rlmD – 23S rRNA (uracil(1939)-C(5))-methyltransferase RlmD in Escherichia coli [P55135]

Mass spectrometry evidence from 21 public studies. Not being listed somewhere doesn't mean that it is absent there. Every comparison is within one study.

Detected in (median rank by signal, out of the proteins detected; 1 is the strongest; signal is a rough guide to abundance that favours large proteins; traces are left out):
* cultured cells (Escherichia coli with Escherichia virus T7) — #990 of 2700 (1 study)
* cultured cells — #1200 of 2200 (18 studies, middle half 1100 to 1400)
* biofilm — #1800 of 2600 (1 study)

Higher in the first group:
* lon E240K suppressor vs rnpA49 parent, both at 30 C — Escherichia coli K-12 MG1655 cultures — 1.3× (n=2)
* lon E240K suppressor vs rnpA49 parent, both at 40 C — Escherichia coli K-12 MG1655 cultures — 1.5× (n=2)
* 5x rnpA49 amplification vs rnpA49 parent, both at 40 C — Escherichia coli K-12 MG1655 cultures — 1.3× (n=2)
* corramycin (0.125x MIC) vs DMSO — Escherichia coli ATCC 25922 cells grown in LB to early stationary phase — 2.2× (n=4)